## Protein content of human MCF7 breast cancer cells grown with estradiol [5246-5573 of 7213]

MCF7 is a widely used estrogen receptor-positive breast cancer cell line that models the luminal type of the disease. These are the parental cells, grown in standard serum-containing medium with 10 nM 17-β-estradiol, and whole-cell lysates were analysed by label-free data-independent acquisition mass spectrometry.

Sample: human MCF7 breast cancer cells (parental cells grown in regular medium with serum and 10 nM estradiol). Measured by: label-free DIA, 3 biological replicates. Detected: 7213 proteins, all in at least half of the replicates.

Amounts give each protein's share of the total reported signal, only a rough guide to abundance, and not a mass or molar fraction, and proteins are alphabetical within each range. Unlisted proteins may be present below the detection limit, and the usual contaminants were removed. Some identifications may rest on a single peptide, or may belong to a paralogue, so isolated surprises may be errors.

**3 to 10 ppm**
ABCC10 (ATP-binding cassette sub-family C member 10)
ADAT1 (tRNA-specific adenosine deaminase 1)
ADGRG1 (Adhesion G-protein coupled receptor G1)
AGO1 (Protein argonaute-1)
ALG6 (Dolichyl pyrophosphate Man9GlcNAc2 alpha-1,3-glucosyltransferase)
ANGEL1 (Protein angel homolog 1)
ANXA1 (Annexin A1)
AP1S3 (AP-1 complex subunit sigma-3)
APPL2 (DCC-interacting protein 13-beta)
ARHGAP10 (Rho GTPase-activating protein 10)
ARHGAP25 (Rho GTPase-activating protein 25)
ARHGAP5 (Rho GTPase-activating protein 5)
ARHGEF10 (Rho guanine nucleotide exchange factor 10)
ARHGEF12 (Rho guanine nucleotide exchange factor 12)
ARID1B (AT-rich interactive domain-containing protein 1B)
ARMCX2 (Armadillo repeat-containing X-linked protein 2)
ARV1 (Protein ARV1)
ARVCF (Splicing regulator ARVCF)
ASAP1 (Arf-GAP with SH3 domain, ANK repeat and PH domain-containing protein 1)
ATG2A (Autophagy-related protein 2 homolog A)
ATN1 (Atrophin-1)
B3GALNT1 (UDP-GalNAc:beta-1,3-N-acetylgalactosaminyltransferase 1)
B4GALT7 (Beta-1,4-galactosyltransferase 7)
BAIAP2L1 (BAR/IMD domain-containing adapter protein 2-like 1)
BBX (HMG box transcription factor BBX)
BCKDK (Branched-chain alpha-ketoacid dehydrogenase kinase)
BEND3 (BEN domain-containing protein 3)
BET1 (BET1 homolog)
BIRC5 (Baculoviral IAP repeat-containing protein 5)
BLOC1S6 (Biogenesis of lysosome-related organelles complex 1 subunit 6)
BRK1 (Protein BRICK1)
BRMS1 (Breast cancer metastasis-suppressor 1)
BTD (Biotinidase)
C19orf47 (Uncharacterized protein C19orf47)
C5orf24 (UPF0461 protein C5orf24)
C6orf89 (Bombesin receptor-activated protein C6orf89)
CAAP1 (Caspase activity and apoptosis inhibitor 1)
CACUL1 (CDK2-associated and cullin domain-containing protein 1)
CAMKK2 (Calcium/calmodulin-dependent protein kinase kinase 2)
CARNMT1 (Carnosine N-methyltransferase)
CCDC134 (Coiled-coil domain-containing protein 134)
CCND3 (G1/S-specific cyclin-D3)
CCS (Copper chaperone for superoxide dismutase)
CDC42EP2 (Cdc42 effector protein 2)
CDC7 (Cell division cycle 7-related protein kinase)
CDK12 (Cyclin-dependent kinase 12)
CDK16 (Cyclin-dependent kinase 16)
CDK18 (Cyclin-dependent kinase 18)
CDYL (Chromodomain Y-like protein)
CENPH (Centromere protein H)
CEP78 (Centrosomal protein of 78 kDa)
CHAF1B (Chromatin assembly factor 1 subunit B)
CHEK1 (Serine/threonine-protein kinase Chk1)
CLEC3B (Tetranectin)
CNOT4 (CCR4-NOT transcription complex subunit 4)
CNOT8 (CCR4-NOT transcription complex subunit 8)
CPTP (Ceramide-1-phosphate transfer protein)
CTDSP1 (Carboxy-terminal domain RNA polymerase II polypeptide A small phosphatase 1)
CYFIP2 (Cytoplasmic FMR1-interacting protein)
CYP20A1 (Cytochrome P450 20A1)
DCLK1 (Serine/threonine-protein kinase DCLK1)
DCP1A (mRNA-decapping enzyme 1A)
DDR1 (Epithelial discoidin domain-containing receptor 1)
DERL2 (Derlin-2)
DGCR8 (Microprocessor complex subunit DGCR8)
DHRS11 (Dehydrogenase/reductase SDR family member 11)
DIPK2A (Divergent protein kinase domain 2A)
DIS3L2 (DIS3-like exonuclease 2)
DMAC2 (Distal membrane-arm assembly complex protein 2)
DOP1B (Protein DOP1B)
DPP8 (Dipeptidyl peptidase 8)
DYRK1A (Dual specificity tyrosine-phosphorylation-regulated kinase 1A)
EDRF1 (Erythroid differentiation-related factor 1)
EEF1AKMT1 (EEF1A lysine methyltransferase 1)
ELP4 (Elongator complex protein 4)
EMC9 (ER membrane protein complex subunit 9)
ENPP4 (Bis(5'-adenosyl)-triphosphatase ENPP4)
EPB41L2 (Band 4.1-like protein 2)
EPC1 (Enhancer of polycomb homolog 1)
ESRRB/ESRRA (Steroid hormone receptor ERR2)
EYA3 (Protein phosphatase EYA3)
F8A1 (40-kDa huntingtin-associated protein)
FADS1 (Acyl-CoA (8-3)-desaturase)
FAM169A (Soluble lamin-associated protein of 75 kDa)
FAM174A (Membrane protein FAM174A)
FBXL15 (F-box/LRR-repeat protein 15)
FBXO28 (F-box only protein 28)
FBXO30 (F-box only protein 30)
FIGNL1 (Fidgetin-like protein 1)
FOSL2 (Fos-related antigen 2)
FRMD8 (FERM domain-containing protein 8)
FUT8 (Alpha-(1,6)-fucosyltransferase)
GALNT1 (Polypeptide N-acetylgalactosaminyltransferase 1)
GCC1 (GRIP and coiled-coil domain-containing protein 1)
GDPGP1 (GDP-D-glucose phosphorylase 1)
GIT2 (ARF GTPase-activating protein GIT2)
GK (Glycerol kinase)
GLRX2 (Glutaredoxin-2, mitochondrial)
GMEB1 (Glucocorticoid modulatory element-binding protein 1)
GNA12 (Guanine nucleotide-binding protein subunit alpha-12)
GPATCH2 (G patch domain-containing protein 2)
GRHL1 (Grainyhead-like protein 1 homolog)
GRPEL2 (GrpE protein homolog 2, mitochondrial)
GTF2H1 (General transcription factor IIH subunit 1)
GTPBP3 (5-taurinomethyluridine-[tRNA] synthase subunit GTPB3, mitochondrial)
GUF1 (Translation factor GUF1, mitochondrial)
H7C417 (CRAL-TRIO domain-containing protein)
HDAC3 (Histone deacetylase 3)
HIRA (Protein HIRA)
HPS3 (BLOC-2 complex member HPS3)
HSD17B7 (3-keto-steroid reductase/17-beta-hydroxysteroid dehydrogenase 7)
HUS1 (Checkpoint protein HUS1)
IDUA (Alpha-L-iduronidase)
IKBKB (Inhibitor of nuclear factor kappa-B kinase subunit beta)
ING3 (Inhibitor of growth protein 3)
IRAK4 (Interleukin-1 receptor-associated kinase 4)
IRF2 (Interferon regulatory factor 2)
IRX5 (Iroquois-class homeodomain protein IRX-5)
ISG20 (Interferon-stimulated gene 20 kDa protein)
ITFG1 (T-cell immunomodulatory protein)
JUND (Transcription factor JunD)
KAT2A (Histone acetyltransferase KAT2A)
KCMF1 (E3 ubiquitin-protein ligase KCMF1)
KCTD21 (BTB/POZ domain-containing protein KCTD21)
KCTD9 (BTB/POZ domain-containing protein KCTD9)
KDM1B (Lysine-specific histone demethylase 2)
KDM5C (Lysine-specific demethylase 5C)
KHDC4 (KH homology domain-containing protein 4)
KHK (Ketohexokinase)
KIAA1217 (Sickle tail protein homolog)
KIF13B (Kinesin-like protein KIF13B)
KIF20B (Kinesin-like protein KIF20B)
KIF5A (Kinesin heavy chain isoform 5A)
KIFAP3 (Kinesin-associated protein 3)
KLHL22 (Kelch-like protein 22)
KMT2D (Histone-lysine N-methyltransferase 2D)
LENG9 (Leukocyte receptor cluster member 9)
LIN54 (Protein lin-54 homolog)
LIN9 (Protein lin-9 homolog)
LMCD1 (LIM and cysteine-rich domains protein 1)
LMF2 (Lipase maturation factor 2)
LRCH4 (Leucine-rich repeat and calponin homology domain-containing protein 4)
LSM8 (U6 snRNA-associated Sm-like protein LSm8)
LYRM4 (LYR motif-containing protein 4)
MAD2L1BP (MAD2L1-binding protein)
MAF1 (Repressor of RNA polymerase III transcription MAF1 homolog)
MAN2A2 (Alpha-mannosidase 2x)
MAPK6 (Mitogen-activated protein kinase 6)
MB (Myoglobin)
MBD4 (Methyl-CpG-binding domain protein 4)
MED25 (Mediator of RNA polymerase II transcription subunit 25)
MED27 (Mediator of RNA polymerase II transcription subunit 27)
MEST (Mesoderm-specific transcript homolog protein)
METTL17 (Ribosome assembly protein METTL17, mitochondrial)
METTL9 (Protein-L-histidine N-pros-methyltransferase)
MEX3A (RNA-binding protein MEX3A)
MEX3D (RNA-binding protein MEX3D)
MFSD1 (Lysosomal dipeptide transporter MFSD1)
MFSD3 (Major facilitator superfamily domain-containing protein 3)
MGAT5 (Alpha-1,6-mannosylglycoprotein 6-beta-N-acetylglucosaminyltransferase A)
MIGA2 (Mitoguardin 2)
MIS12 (Protein MIS12 homolog)
MLLT1 (Protein ENL)
MMACHC (Cyanocobalamin reductase / alkylcobalamin dealkylase)
MMADHC (Cobalamin trafficking protein CblD)
MPLKIP (M-phase-specific PLK1-interacting protein)
MPP7 (MAGUK p55 subfamily member 7)
MRFAP1 (MORF4 family-associated protein 1)
MRPS11 (Small ribosomal subunit protein uS11m)
MTERF3 (Transcription termination factor 3, mitochondrial)
MTFR1 (Mitochondrial fission regulator 1)
MTFR1L (Mitochondrial fission regulator 1-like)
MTM1 (Myotubularin)
MTMR9 (Myotubularin-related protein 9)
MYO9B (Unconventional myosin-IXb)
MYORG (Myogenesis-regulating glycosidase)
NABP2 (SOSS complex subunit B1)
NAT1 (Arylamine N-acetyltransferase 1)
NAXD (ATP-dependent (S)-NAD(P)H-hydrate dehydratase)
NDUFAB1 (Acyl carrier protein, mitochondrial)
NDUFAF5 (Arginine-hydroxylase NDUFAF5, mitochondrial)
NDUFAF7 (Protein arginine methyltransferase NDUFAF7, mitochondrial)
NGLY1 (Peptide-N(4)-(N-acetyl-beta-glucosaminyl)asparagine amidase)
NR3C1 (Glucocorticoid receptor)
NRBF2 (Nuclear receptor-binding factor 2)
NSMCE1 (Non-structural maintenance of chromosomes element 1 homolog)
NTAN1 (Protein N-terminal asparagine amidohydrolase)
NUBPL (Iron-sulfur cluster transfer protein NUBPL)
NUDT14 (Uridine diphosphate glucose pyrophosphatase NUDT14)
NUDT4B (Diphosphoinositol polyphosphate phosphohydrolase NUDT4B)
NUFIP1 (FMR1-interacting protein NUFIP1)
OIP5 (Protein Mis18-beta)
ORC1 (Origin recognition complex subunit 1)
PAN3 (PAN2-PAN3 deadenylation complex subunit PAN3)
PANK3 (Pantothenate kinase 3)
PAXIP1 (PAX-interacting protein 1)
PBLD (Phenazine biosynthesis-like domain-containing protein)
PCNT (Pericentrin)
PDLIM2 (PDZ and LIM domain protein 2)
PDP1 ([Pyruvate dehydrogenase [acetyl-transferring]]-phosphatase 1, mitochondrial)
PEX13 (Peroxisomal membrane protein PEX13)
PEX16 (Peroxisomal membrane protein PEX16)
PEX3 (Peroxisomal biogenesis factor 3)
PGR (Progesterone receptor)
PHACTR2 (Phosphatase and actin regulator)
PHF8 (Histone lysine demethylase PHF8)
PHKB (Phosphorylase b kinase regulatory subunit beta)
PIAS1 (E3 SUMO-protein ligase PIAS1)
PIGG (GPI ethanolamine phosphate transferase 2, catalytic subunit)
PIK3R2 (Phosphatidylinositol 3-kinase regulatory subunit beta)
PKMYT1 (Membrane-associated tyrosine- and threonine-specific cdc2-inhibitory kinase)
PLEKHH3 (Pleckstrin homology domain-containing family H member 3)
PLPP6 (Polyisoprenoid diphosphate/phosphate phosphohydrolase PLPP6)
PLXNA1 (Plexin-A1)
PNPLA6 (Patatin-like phospholipase domain-containing protein 6)
POLB (DNA polymerase beta)
POLE2 (DNA polymerase epsilon subunit 2)
POLR3G (DNA-directed RNA polymerase III subunit RPC7)
POLRMT (DNA-directed RNA polymerase, mitochondrial)
POM121 (Nuclear envelope pore membrane protein POM 121)
PPP1R12C (Protein phosphatase 1 regulatory subunit 12C)
PRNP (Major prion protein)
PTOV1 (Prostate tumor-overexpressed gene 1 protein)
PTPN9 (Tyrosine-protein phosphatase non-receptor type 9)
RAB27B (Ras-related protein Rab-27B)
RAB3A (Ras-related protein Rab-3A)
RAB6B (Ras-related protein Rab-6B)
RAD9A (Cell cycle checkpoint control protein RAD9A)
RAI1 (Retinoic acid-induced protein 1)
RAPGEF6 (Rap guanine nucleotide exchange factor 6)
RBFOX2 (RNA binding protein fox-1 homolog 2)
RBMX2 (RNA-binding motif protein, X-linked 2)
RELL1 (RELT-like protein 1)
RETREG2 (Reticulophagy regulator 2)
RFXAP (Regulatory factor X-associated protein)
RGL2 (Ral guanine nucleotide dissociation stimulator-like 2)
RHBDD2 (Rhomboid domain-containing protein 2)
RIPK2 (Receptor-interacting serine/threonine-protein kinase 2)
RNF4 (E3 ubiquitin-protein ligase RNF4)
RPF1 (Ribosome production factor 1)
RPS6KA4 (Ribosomal protein S6 kinase alpha-4)
RPUSD3 (Mitochondrial mRNA pseudouridine synthase RPUSD3)
RRN3 (RNA polymerase I-specific transcription initiation factor RRN3)
RUFY2 (RUN and FYVE domain-containing protein 2)
SAP30L (Histone deacetylase complex subunit SAP30L)
SCAP (Sterol regulatory element-binding protein cleavage-activating protein)
SDHAF2 (Succinate dehydrogenase assembly factor 2, mitochondrial)
SDHAF4 (Succinate dehydrogenase assembly factor 4, mitochondrial)
SEC11C (Signal peptidase complex catalytic subunit SEC11C)
SENP7 (Sentrin-specific protease 7)
SERINC1 (Serine incorporator 1)
SETD1A (Histone-lysine N-methyltransferase SETD1A)
SETX (Probable helicase senataxin)
SEZ6L2 (Seizure 6-like protein 2)
SF3B5 (Splicing factor 3B subunit 5)
SFXN5 (Sideroflexin-5)
SHKBP1 (SH3KBP1-binding protein 1)
SIAE (Sialate O-acetylesterase)
SIRT5 (NAD-dependent protein deacylase sirtuin-5, mitochondrial)
SKA1 (SKA complex subunit 1)
SLC22A5 (Organic cation/carnitine transporter 2)
SLC25A20 (Mitochondrial carnitine/acylcarnitine carrier protein)
SLC25A21 (Mitochondrial 2-oxodicarboxylate carrier)
SLC25A36 (Solute carrier family 25 member 36)
SLC25A46 (Mitochondrial outer membrane protein SLC25A46)
SLC35A2 (UDP-galactose translocator)
SLMAP (Sarcolemmal membrane-associated protein)
SLU7 (Pre-mRNA-splicing factor SLU7)
SMAP (Small acidic protein)
SMARCAD1 (SWI/SNF-related matrix-associated actin-dependent regulator of chromatin subfamily A containing DEAD/H box 1)
SMC5 (Structural maintenance of chromosomes protein 5)
SMG6 (Telomerase-binding protein EST1A)
SNX11 (Sorting nexin-11)
SOS1 (Son of sevenless homolog 1)
SPAG9 (C-Jun-amino-terminal kinase-interacting protein 4)
SPAST (Spastin)
SPATS2L (SPATS2-like protein)
ST8SIA4 (CMP-N-acetylneuraminate-poly-alpha-2,8-sialyltransferase)
STARD3NL (STARD3 N-terminal-like protein)
SUMF1 (Formylglycine-generating enzyme)
SUN2 (SUN domain-containing protein 2)
TAB2 (TGF-beta-activated kinase 1 and MAP3K7-binding protein 2)
TANC1 (Protein TANC1)
TARBP2 (RISC-loading complex subunit TARBP2)
TBC1D1 (TBC1 domain family member 1)
TBC1D2B (TBC1 domain family member 2B)
TCEAL1 (Transcription elongation factor A protein-like 1)
TFAP4 (Transcription factor AP-4)
TFB1M (Dimethyladenosine transferase 1, mitochondrial)
TMEM164 (Transmembrane protein 164)
TMEM222 (Transmembrane protein 222)
TMLHE (Trimethyllysine dioxygenase, mitochondrial)
TRABD (TraB domain-containing protein)
TRMT61B (tRNA (adenine(58)-N(1))-methyltransferase, mitochondrial)
TRMU (Mitochondrial tRNA-specific 2-thiouridylase 1)
TRPT1 (tRNA 2'-phosphotransferase 1)
TSEN2 (tRNA-splicing endonuclease subunit Sen2)
TSPAN4 (Tetraspanin-4)
TSR3 (18S rRNA aminocarboxypropyltransferase)
TTI1 (TELO2-interacting protein 1 homolog)
TTPAL (Alpha-tocopherol transfer protein-like)
TUSC3 (Dolichyl-diphosphooligosaccharide--protein glycosyltransferase subunit TUSC3)
TUT1 (Speckle targeted PIP5K1A-regulated poly(A) polymerase)
TVP23B (Golgi apparatus membrane protein TVP23 homolog B)
TYW5 (tRNA wybutosine-synthesizing protein 5)
UBTD1 (Ubiquitin domain-containing protein 1)
USP46 (Ubiquitin carboxyl-terminal hydrolase 46)
VHL (von Hippel-Lindau disease tumor suppressor)
VPS37C (Vacuolar protein sorting-associated protein 37C)
VPS8 (Vacuolar protein sorting-associated protein 8 homolog)
VRK3 (Serine/threonine-protein kinase VRK3)
VTI1A (Vesicle transport through interaction with t-SNAREs homolog 1A)
WDR74 (WD repeat-containing protein 74)
WDR89 (WD repeat-containing protein 89)
WRAP53 (Telomerase Cajal body protein 1)
WWOX (WW domain-containing oxidoreductase)
XYLB (Xylulose kinase)
YIF1B (Protein YIF1B)
ZBTB7B (Zinc finger and BTB domain-containing protein 7B)
ZC2HC1A (Zinc finger C2HC domain-containing protein 1A)
ZCCHC3 (Zinc finger CCHC domain-containing protein 3)
ZDHHC5 (Palmitoyltransferase ZDHHC5)
ZNF330 (Zinc finger protein 330)
ZNF592 (Zinc finger protein 592)
ZNF629 (Zinc finger protein 629)
ZNFX1 (NFX1-type zinc finger-containing protein 1)
ZNHIT6 (Box C/D snoRNA protein 1)
ZNRD2 (Protein ZNRD2)